# Proteome of uninduced Arabidopsis thaliana shoots carrying a dexamethasone-inducible PRPL4 transgene (1 to 261 of 3133)

These Arabidopsis thaliana (Col-0) plants carry the coding sequence of PRPL4, a nuclear gene for a protein of the large subunit of the plastid ribosome, behind a dexamethasone-inducible promoter. Here the tissue was incubated for six hours without dexamethasone, so it represents the line before induction. Total proteins were extracted and measured by label-free LC-MS/MS.

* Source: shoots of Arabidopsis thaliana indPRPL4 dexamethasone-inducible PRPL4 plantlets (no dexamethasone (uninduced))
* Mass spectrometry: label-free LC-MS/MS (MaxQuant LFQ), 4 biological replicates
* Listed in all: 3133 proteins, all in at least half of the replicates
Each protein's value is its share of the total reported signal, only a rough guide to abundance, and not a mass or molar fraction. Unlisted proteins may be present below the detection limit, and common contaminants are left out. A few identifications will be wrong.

* rbcL – Ribulose bisphosphate carboxylase large chain [O03042]: 6.5%
* RBCS-2B/RBCS-3B – Ribulose bisphosphate carboxylase small subunit 2B, chloroplastic [P10797]: 3.1%
* atpB – ATP synthase subunit beta, chloroplastic [P19366]: 1.8%
* RCA – Ribulose bisphosphate carboxylase/oxygenase activase, chloroplastic [P10896]: 1.8%
* atpA – ATP synthase subunit alpha, chloroplastic [P56757]: 1.4%
* LHCB5 – Chlorophyll a-b binding protein CP26, chloroplastic [Q9XF89]: 1.2%
* RBCS-1A – Ribulose bisphosphate carboxylase small subunit 1A, chloroplastic [P10795]: 1.1%
* MS1 – 5-methyltetrahydropteroyltriglutamate--homocysteine methyltransferase 1 [O50008]: 0.96%
* FBA2 – Fructose-bisphosphate aldolase 2, chloroplastic [Q944G9]: 0.95%
* PSBO1 – Oxygen-evolving enhancer protein 1-1, chloroplastic [P23321]: 0.94%
* GAPB – Glyceraldehyde-3-phosphate dehydrogenase GAPB, chloroplastic [P25857]: 0.86%
* PGK1 – Phosphoglycerate kinase 1, chloroplastic [Q9LD57]: 0.85%
* psbB – Photosystem II CP47 reaction center protein [P56777]: 0.84%
* TKL-1 – Transketolase-1, chloroplastic [Q8RWV0]: 0.79%
* BCA2 – Beta carbonic anhydrase 2, chloroplastic [P42737]: 0.75%
* psbC – Photosystem II CP43 reaction center protein [P56778]: 0.73%
* AT1G07930 – GTP binding Elongation factor Tu family protein: 0.71%
* AT2G34430.1 – light-harvesting chlorophyll-protein complex II subunit B1: 0.7%
* GAPC1 – Glyceraldehyde-3-phosphate dehydrogenase GAPC1, cytosolic [P25858]: 0.69%
* psbD – Photosystem II D2 protein [P56761]: 0.65%
* GAPA2 – Glyceraldehyde-3-phosphate dehydrogenase GAPA2, chloroplastic [Q9LPW0]: 0.63%
* psbA – Photosystem II protein D1 [P83755]: 0.58%
* LHCB4.2 – Chlorophyll a-b binding protein CP29.2, chloroplastic [Q9XF88]: 0.58%
* GLN2 – Glutamine synthetase, chloroplastic/mitochondrial [Q43127]: 0.57%
* psaD1 – Photosystem I reaction center subunit II-1, chloroplastic [Q9S7H1]: 0.55%
* psaA – Photosystem I P700 chlorophyll a apoprotein A1 [P56766]: 0.55%
* GLU1 – Ferredoxin-dependent glutamate synthase 1, chloroplastic/mitochondrial [Q9ZNZ7]: 0.54%
* PSAF – Photosystem I reaction center subunit III, chloroplastic [Q9SHE8]: 0.52%
* HSP70-1 – Heat shock 70 kDa protein 1 [P22953]: 0.52%
* LOS1 – Elongation factor 2 [Q9ASR1]: 0.5%
* GLO1 – Glycolate oxidase 1 [Q9LRR9]: 0.5%
* SAHH1 – Adenosylhomocysteinase 1 [O23255]: 0.48%
* AT1G15820.1 – light harvesting complex photosystem II subunit 6: 0.48%
* TUFA – Elongation factor Tu, chloroplastic [P17745]: 0.47%
* BCA1 – Beta carbonic anhydrase 1, chloroplastic [P27140]: 0.47%
* psaB – Photosystem I P700 chlorophyll a apoprotein A2 [P56767]: 0.46%
* LHCA3 – Photosystem I chlorophyll a/b-binding protein 3-1, chloroplastic [Q9SY97]: 0.44%
* CAT3 – Catalase-3 [Q42547]: 0.43%
* CPN60B1 – Chaperonin 60 subunit beta 1, chloroplastic [P21240]: 0.43%
* SHM1 – Serine hydroxymethyltransferase 1, mitochondrial [Q9SZJ5]: 0.42%
* PSBQ1 – Oxygen-evolving enhancer protein 3-1, chloroplastic [Q9XFT3]: 0.41%
* petA – Cytochrome f [P56771]: 0.41%
* GLDP1 – Glycine dehydrogenase (decarboxylating) 1, mitochondrial [Q94B78]: 0.41%
* At1g32060 – Phosphoribulokinase, chloroplastic [P25697]: 0.4%
* ACT2/ACT8 – Actin-2 [Q96292]: 0.39%
* AT1G50010 – tubulin alpha-2 chain: 0.38%
* ATPC1 – ATP synthase gamma chain 1, chloroplastic [Q01908]: 0.37%
* CSP41B – Chloroplast stem-loop binding protein of 41 kDa b, chloroplastic [Q9SA52]: 0.35%
* CPN60A1 – Chaperonin 60 subunit alpha 1, chloroplastic [P21238]: 0.34%
* GGAT1 – Glutamate--glyoxylate aminotransferase 1 [Q9LR30]: 0.33%
* LOX2 – Lipoxygenase 2, chloroplastic [P38418]: 0.33%
* LHCB2.2 – Chlorophyll a-b binding protein 2.2, chloroplastic [Q9S7J7]: 0.33%
* BAS1 – 2-Cys peroxiredoxin BAS1, chloroplastic [Q96291]: 0.33%
* CLPC1 – Chaperone protein ClpC1, chloroplastic [Q9FI56]: 0.32%
* LHCA4 – Chlorophyll a-b binding protein 4, chloroplastic [P27521]: 0.32%
* HSP90-3 – Heat shock protein 90-3 [P51818]: 0.32%
* AT5G62700.1 – tubulin beta chain 3: 0.29%
* At3g55800 – Sedoheptulose-1,7-bisphosphatase, chloroplastic [P46283]: 0.29%
* CHC1 – Clathrin heavy chain 1 [Q0WNJ6]: 0.28%
* METK3 – S-adenosylmethionine synthase 3 [Q9SJL8]: 0.28%
* At5g08690/At5g08670/At5g08680 – ATP synthase subunit beta-2, mitochondrial [P83484]: 0.28%
* petC – Cytochrome b6-f complex iron-sulfur subunit, chloroplastic [Q9ZR03]: 0.28%
* GRF1 – 14-3-3-like protein GF14 chi [P42643]: 0.27%
* HSP70-6 – Heat shock 70 kDa protein 6, chloroplastic [Q9STW6]: 0.27%
* LHCB4.1 – Chlorophyll a-b binding protein CP29.1, chloroplastic [Q07473]: 0.27%
* PSAL – Photosystem I reaction center subunit XI, chloroplastic [Q9SUI4]: 0.26%
* PPC2 – Phosphoenolpyruvate carboxylase 2 [Q5GM68]: 0.26%
* TGG1 – Myrosinase 1 [P37702]: 0.26%
* ARP1 – Large ribosomal subunit protein uL3z [P17094]: 0.26%
* GDCST – Aminomethyltransferase, mitochondrial [O65396]: 0.26%
* PSBP1 – Oxygen-evolving enhancer protein 2-1, chloroplastic [Q42029]: 0.26%
* psbE – Cytochrome b559 subunit alpha [P56779]: 0.24%
* PSBS – Photosystem II 22 kDa protein, chloroplastic [Q9XF91]: 0.24%
* RBCS-1B – Ribulose bisphosphate carboxylase small subunit 1B, chloroplastic [P10796]: 0.24%
* CPN20 – 20 kDa chaperonin, chloroplastic [O65282]: 0.24%
* ENO2 – Bifunctional enolase 2/transcriptional activator [P25696]: 0.23%
* petB – Cytochrome b6 [P56773]: 0.23%
* ATPD – ATP synthase subunit delta, chloroplastic [Q9SSS9]: 0.23%
* FBA8 – Fructose-bisphosphate aldolase 8, cytosolic [Q9LF98]: 0.23%
* HPR – Glycerate dehydrogenase HPR, peroxisomal [Q9C9W5]: 0.23%
* RPS4B/RPS4A – Small ribosomal subunit protein eS4y [P49204]: 0.22%
* APX1 – L-ascorbate peroxidase 1, cytosolic [Q05431]: 0.22%
* PSBQ2 – Oxygen-evolving enhancer protein 3-2, chloroplastic [Q41932]: 0.22%
* METK4 – S-adenosylmethionine synthase 4 [Q9LUT2]: 0.22%
* LFNR1 – Ferredoxin--NADP reductase, leaf isozyme 1, chloroplastic [Q9FKW6]: 0.22%
* FBA1 – Fructose-bisphosphate aldolase 1, chloroplastic [Q9SJU4]: 0.22%
* GSTF9 – Glutathione S-transferase F9 [O80852]: 0.22%
* MDH1 – Malate dehydrogenase 1, cytoplasmic [P93819]: 0.21%
* AHA1 – ATPase 1, plasma membrane-type [P20649]: 0.21%
* GAPA1 – Glyceraldehyde-3-phosphate dehydrogenase GAPA1, chloroplastic [P25856]: 0.21%
* LHCA1 – Chlorophyll a-b binding protein 6, chloroplastic [Q01667]: 0.21%
* VHA-A – V-type proton ATPase catalytic subunit A [O23654]: 0.2%
* FTSH2 – ATP-dependent zinc metalloprotease FTSH 2, chloroplastic [O80860]: 0.2%
* CTIMC – Triosephosphate isomerase, cytosolic [P48491]: 0.2%
* NIA2 – Nitrate reductase [NADH] 2 [P11035]: 0.2%
* AT2G34420.1 – photosystem II light harvesting complex gene B1B2: 0.19%
* LFNR2 – Ferredoxin--NADP reductase, leaf isozyme 2, chloroplastic [Q8W493]: 0.19%
* RPI3 – Probable ribose-5-phosphate isomerase 3, chloroplastic [Q9S726]: 0.19%
* psbH – Photosystem II reaction center protein H [P56780]: 0.19%
* TIF4A-2 – Eukaryotic initiation factor 4A-2 [P41377]: 0.19%
* psaC – Photosystem I iron-sulfur center [P62090]: 0.19%
* AGT1 – Serine--glyoxylate aminotransferase [Q56YA5]: 0.19%
* AVP1 – Pyrophosphate-energized vacuolar membrane proton pump 1 [P31414]: 0.18%
* BGLU23 – Beta-glucosidase 23 [Q9SR37]: 0.18%
* LHCA2 – Photosystem I chlorophyll a/b-binding protein 2, chloroplastic [Q9SYW8]: 0.18%
* AAC1 – ADP,ATP carrier protein 1, mitochondrial [P31167]: 0.18%
* RPS18A – Small ribosomal subunit protein uS13z/uS13y/uS13x [P34788]: 0.18%
* PMDH2 – Malate dehydrogenase 2, peroxisomal [Q9ZP05]: 0.17%
* PSAE1 – Photosystem I reaction center subunit IV A, chloroplastic [Q9S831]: 0.17%
* atpF – ATP synthase subunit b, chloroplastic [P56759]: 0.17%
* ACT7 – Actin-7 [P53492]: 0.17%
* RPL9B – Large ribosomal subunit protein uL6z/uL6y [P49209]: 0.16%
* HSP90-5 – Heat shock protein 90-5, chloroplastic [Q9SIF2]: 0.16%
* CICDH – Cytosolic isocitrate dehydrogenase [NADP] [Q9SRZ6]: 0.16%
* PETs – Polyprotein of EF-Ts, chloroplastic [Q9SZD6]: 0.16%
* At4g32260 – ATPase, F0 complex, subunit B/B, bacterial/chloroplast [AT4G32260]: 0.16%
* AT2G10940 – Bifunctional inhibitor/lipid-transfer protein/seed storage 2S albumin superfamily protein: 0.15%
* PSAN – Photosystem I reaction center subunit N, chloroplastic [P49107]: 0.15%
* RPL4A – Large ribosomal subunit protein uL4z [Q9SF40]: 0.15%
* CFBP1 – Fructose-1,6-bisphosphatase 1, chloroplastic [P25851]: 0.15%
* CPEFG – Elongation factor G, chloroplastic [Q9SI75]: 0.15%
* At1g07660 – Histone H4 [P59259]: 0.15%
* RPL18B – Large ribosomal subunit protein eL18y [P42791]: 0.14%
* CHLP – Geranylgeranyl diphosphate reductase, chloroplastic [Q9CA67]: 0.14%
* RPSaA – Small ribosomal subunit protein uS2z [Q08682]: 0.14%
* CAT2 – Catalase-2 [P25819]: 0.14%
* RPL13B – Large ribosomal subunit protein eL13z [P41127]: 0.14%
* FTSH5 – ATP-dependent zinc metalloprotease FTSH 5, chloroplastic [Q9FH02]: 0.14%
* RPL7B – Large ribosomal subunit protein uL30y [P60040]: 0.14%
* PCAP1 – Plasma membrane-associated cation-binding protein 1 [Q96262]: 0.14%
* TGG2 – Myrosinase 2 [Q9C5C2]: 0.14%
* RPL1 – Large ribosomal subunit protein uL1c [Q9LY66]: 0.13%
* RPS20A – Small ribosomal subunit protein uS10z/uS10x [P49200]: 0.13%
* RPL12C/RPL12A – Large ribosomal subunit protein bL12cx [P36212]: 0.13%
* CSP41A – Chloroplast stem-loop binding protein of 41 kDa a, chloroplastic [Q9LYA9]: 0.13%
* RPP0B/RPP0A – Large ribosomal subunit protein uL10y [Q42112]: 0.13%
* PATL2 – Patellin-2 [Q56ZI2]: 0.13%
* HSP90-7 – Endoplasmin homolog [Q9STX5]: 0.13%
* At1g53240 – Malate dehydrogenase 1, mitochondrial [Q9ZP06]: 0.13%
* RPS2C – Small ribosomal subunit protein uS5x [P49688]: 0.13%
* At3g58610 – Ketol-acid reductoisomerase, chloroplastic [Q05758]: 0.13%
* At1g57720 – Probable elongation factor 1-gamma 2 [Q9FVT2]: 0.13%
* BIP1 – Heat shock 70 kDa protein BIP1 [Q9LKR3]: 0.13%
* NIT1 – Nitrilase 1 [P32961]: 0.13%
* PTAC16 – Protein PLASTID TRANSCRIPTIONALLY ACTIVE 16, chloroplastic [Q9STF2]: 0.13%
* RPL5A – Large ribosomal subunit protein uL18z [Q8LBI1]: 0.13%
* MTHFR1 – Methylenetetrahydrofolate reductase (NADH) 1 [Q9SE60]: 0.12%
* RPS8A – Small ribosomal subunit protein eS8z [Q93VG5]: 0.12%
* GSA2 – Glutamate-1-semialdehyde 2,1-aminomutase 2, chloroplastic [Q42522]: 0.12%
* NDK1 – Nucleoside diphosphate kinase 1 [P39207]: 0.12%
* PLDALPHA1 – Phospholipase D alpha 1 [Q38882]: 0.12%
* PORB – Protochlorophyllide reductase B, chloroplastic [P21218]: 0.12%
* AT5G36790.3 – Haloacid dehalogenase-like hydrolase (HAD) superfamily protein: 0.12%
* FLA8 – Fasciclin-like arabinogalactan protein 8 [O22126]: 0.12%
* RACK1A – Small ribosomal subunit protein RACK1z [O24456]: 0.12%
* CYP20-3 – Peptidyl-prolyl cis-trans isomerase CYP20-3, chloroplastic [P34791]: 0.12%
* GLO2 – Glycolate oxidase 2 [Q9LRS0]: 0.12%
* PATL1 – Patellin-1 [Q56WK6]: 0.12%
* RPL8A – Large ribosomal subunit protein uL2z [P46286]: 0.12%
* ADK1 – Adenosine kinase 1 [Q9SF85]: 0.11%
* GSTF2/GSTF3 – Glutathione S-transferase F2 [P46422]: 0.11%
* GDH3 – Glycine cleavage system H protein 3, mitochondrial [Q9LQL0]: 0.11%
* TIM – Triosephosphate isomerase, chloroplastic [Q9SKP6]: 0.11%
* LHCB3 – Chlorophyll a-b binding protein 3, chloroplastic [Q9S7M0]: 0.11%
* TCTP1 – Translationally-controlled tumor protein 1 [P31265]: 0.11%
* RPS5A – Small ribosomal subunit protein uS7z [Q9ZUT9]: 0.11%
* CURT1A – Protein CURVATURE THYLAKOID 1A, chloroplastic [O04616]: 0.11%
* CHLI1 – Magnesium-chelatase subunit ChlI-1, chloroplastic [P16127]: 0.11%
* RPL7AA – Large ribosomal subunit protein eL8z [P49692]: 0.11%
* CP31A – 31 kDa ribonucleoprotein, chloroplastic [Q04836]: 0.11%
* GRF6 – 14-3-3-like protein G-BOX factor 14 lambda [P48349]: 0.11%
* SHM4 – Serine hydroxymethyltransferase 4 [O23254]: 0.11%
* GLP1 – Germin-like protein subfamily 3 member 1 [P94040]: 0.11%
* VHA-B1/VHA-B3 – V-type proton ATPase subunit B1 [P11574]: 0.11%
* RPL23AB/RPL23AA – Large ribosomal subunit protein uL23y [Q9M3C3]: 0.11%
* RPL27AC – Large ribosomal subunit protein uL15x [P49637]: 0.11%
* AT5G44020.1 – HAD superfamily, subfamily IIIB acid phosphatase: 0.11%
* atpE – ATP synthase epsilon chain, chloroplastic [P09468]: 0.11%
* RPS3C – Small ribosomal subunit protein uS3x [Q9FJA6]: 0.1%
* At2g37660 – Uncharacterized protein At2g37660, chloroplastic [O80934]: 0.1%
* UGP2 – UTP--glucose-1-phosphate uridylyltransferase 2 [Q9M9P3]: 0.1%
* LPD1 – Dihydrolipoyl dehydrogenase 1, mitochondrial [Q9M5K3]: 0.1%
* OASA1 – Cysteine synthase 1 [P47998]: 0.1%
* PIP1-2 – Aquaporin PIP1-2 [Q06611]: 0.099%
* PSBO2 – Oxygen-evolving enhancer protein 1-2, chloroplastic [Q9S841]: 0.098%
* CDC48A – Cell division control protein 48 homolog A [P54609]: 0.098%
* RPL12B – Large ribosomal subunit protein uL11y [Q9LFH5]: 0.096%
* ARF1 – ADP-ribosylation factor 1 [P36397]: 0.096%
* RPL28A – Large ribosomal subunit protein eL28z [O82204]: 0.096%
* HEMC – Porphobilinogen deaminase, chloroplastic [Q43316]: 0.096%
* ADH2 – Alcohol dehydrogenase class-3 [Q96533]: 0.095%
* RPS3AB – Small ribosomal subunit protein eS1y [Q42262]: 0.094%
* PRXQ – Peroxiredoxin Q, chloroplastic [Q9LU86]: 0.094%
* TIP1-1 – Aquaporin TIP1-1 [P25818]: 0.093%
* At4g23670 – Polyketide cyclase/dehydrase and lipid transport superfamily protein [AT4G23670]: 0.093%
* RPS1 – Small ribosomal subunit protein bS1c [Q93VC7]: 0.092%
* NIR1 – Ferredoxin--nitrite reductase, chloroplastic [Q39161]: 0.091%
* At5g06290 – 2-Cys peroxiredoxin BAS1-like, chloroplastic [Q9C5R8]: 0.091%
* RPS19C – Small ribosomal subunit protein eS19x [Q9FNP8]: 0.091%
* RPL5 – Large ribosomal subunit protein uL5c [O04603]: 0.09%
* STR4 – Rhodanese-like domain-containing protein 4, chloroplastic [Q9M158]: 0.089%
* ELF5A-2 – Eukaryotic translation initiation factor 5A-2 [Q93VP3]: 0.089%
* rps3 – Small ribosomal subunit protein uS3c [P56798]: 0.089%
* PGK3 – Phosphoglycerate kinase 3, cytosolic [Q9SAJ4]: 0.088%
* RPL15A/RPL15B – Large ribosomal subunit protein eL15z [O23515]: 0.087%
* RPS14B – Small ribosomal subunit protein uS11y [Q9CAX6]: 0.086%
* LACS4 – Long chain acyl-CoA synthetase 4 [Q9T0A0]: 0.086%
* RPS13B – Small ribosomal subunit protein uS15y [P59224]: 0.085%
* RPL6B/RPL6C – Large ribosomal subunit protein eL6y [Q9C9C6]: 0.084%
* At1g13930 – Nodulin-related protein 2 [Q9XI93]: 0.084%
* CP29B – RNA-binding protein CP29B, chloroplastic [Q9ZUU4]: 0.084%
* RPL10A – Large ribosomal subunit protein uL16z [Q93VT9]: 0.083%
* TIC110 – Protein TIC110, chloroplastic [Q8LPR9]: 0.083%
* RAN1/RAN3/RAN2 – GTP-binding nuclear protein Ran-1 [P41916]: 0.082%
* CAC2 – Biotin carboxylase, chloroplastic [O04983]: 0.082%
* CYP74A – Allene oxide synthase, chloroplastic [Q96242]: 0.082%
* DRT112 – Plastocyanin major isoform, chloroplastic [P42699]: 0.082%
* MDAR1 – Monodehydroascorbate reductase 1, peroxisomal [Q9LFA3]: 0.081%
* SIR – Assimilatory sulfite reductase (ferredoxin), chloroplastic [Q9LZ66]: 0.081%
* RGP2 – UDP-arabinopyranose mutase 2 [Q9LFW1]: 0.081%
* RPS9B – Small ribosomal subunit protein uS4z [Q9LXG1]: 0.08%
* ALDH11A3 – NADP-dependent glyceraldehyde-3-phosphate dehydrogenase [Q1WIQ6]: 0.08%
* CRD1 – Magnesium-protoporphyrin IX monomethyl ester [oxidative] cyclase, chloroplastic [Q9M591]: 0.08%
* ACO1 – Aconitate hydratase 1 [Q42560]: 0.08%
* FSD1 – Superoxide dismutase [Fe] 1, chloroplastic [P21276]: 0.077%
* PDIL1-1 – Protein disulfide isomerase-like 1-1 [Q9XI01]: 0.077%
* TL29 – Thylakoid lumenal 29 kDa protein, chloroplastic [P82281]: 0.077%
* RPS16C – Small ribosomal subunit protein uS9x [Q42340]: 0.076%
* GSTU19 – Glutathione S-transferase U19 [Q9ZRW8]: 0.076%
* PREP1 – Presequence protease 1, chloroplastic/mitochondrial [Q9LJL3]: 0.075%
* TPT – Triose phosphate/phosphate translocator TPT, chloroplastic [Q9ZSR7]: 0.075%
* At1g30230 – Elongation factor 1-delta 1 [P48006]: 0.075%
* ASP5 – Aspartate aminotransferase, chloroplastic [P46248]: 0.074%
* VHA-E1 – V-type proton ATPase subunit E1 [Q39258]: 0.074%
* MPA1 – Puromycin-sensitive aminopeptidase [Q8H0S9]: 0.074%
* At3g47520 – Malate dehydrogenase, chloroplastic [Q9SN86]: 0.072%
* MDAR5 – Monodehydroascorbate reductase, chloroplastic/mitochondrial [P92947]: 0.072%
* RPL3A – Large ribosomal subunit protein uL3c [Q9SKX4]: 0.072%
* BGLU18 – Beta-D-glucopyranosyl abscisate beta-glucosidase [Q9SE50]: 0.072%
* GSTU20 – Glutathione S-transferase U20 [Q8L7C9]: 0.072%
* OASB – Cysteine synthase, chloroplastic/chromoplastic [P47999]: 0.071%
* PHS2 – Alpha-glucan phosphorylase 2, cytosolic [Q9SD76]: 0.071%
* CAD9 – Probable cinnamyl alcohol dehydrogenase 9 [P42734]: 0.071%
* CRT1 – Calreticulin-1 [O04151]: 0.071%
* ESM1 – GDSL esterase/lipase ESM1 [Q9LJG3]: 0.071%
* At3g05900 – neurofilament protein-related [AT3G05900]: 0.07%
* GER3 – Germin-like protein subfamily 3 member 3 [P94072]: 0.07%
* rps2 – Small ribosomal subunit protein uS2c [P56797]: 0.069%
* RPL6 – Large ribosomal subunit protein uL6c [O23049]: 0.069%
* OSCA3.1 – Hyperosmolality-gated Ca2+ permeable channel 3.1 [Q9C8G5]: 0.068%
* LAP1 – Leucine aminopeptidase 1 [P30184]: 0.068%
* NSP1 – Thiohydroximate-O-sulfate sulfur/sulfate-lyase (nitrile-forming) NSP1 [Q9SDM9]: 0.068%
* CAM6/CAM7 – Calmodulin-6 [Q03509]: 0.068%
* rpl2-A – Large ribosomal subunit protein uL2cz/uL2cy [P56791]: 0.068%
* HEME2 – Uroporphyrinogen decarboxylase 2, chloroplastic [O22886]: 0.068%
* RPS11A – Small ribosomal subunit protein uS17z [P16181]: 0.067%
* RPS6B – Small ribosomal subunit protein eS6y [P51430]: 0.067%
* PBP1 – PYK10-binding protein 1 [O04314]: 0.067%
* TRX3 – Thioredoxin H3 [Q42403]: 0.065%
* At5g28840 – GDP-mannose 3,5-epimerase [Q93VR3]: 0.065%
* CNX1 – Calnexin homolog 1 [P29402]: 0.065%

Most of the highest-ranked proteins belong to photosynthesis: Rubisco and its activase, chloroplast ATP synthase, photosystem I and II subunits, light-harvesting proteins and Calvin cycle enzymes. The photorespiratory pathway is also well represented, with glycolate oxidase, glutamate-glyoxylate aminotransferase, serine hydroxymethyltransferase and glycine decarboxylase near the top.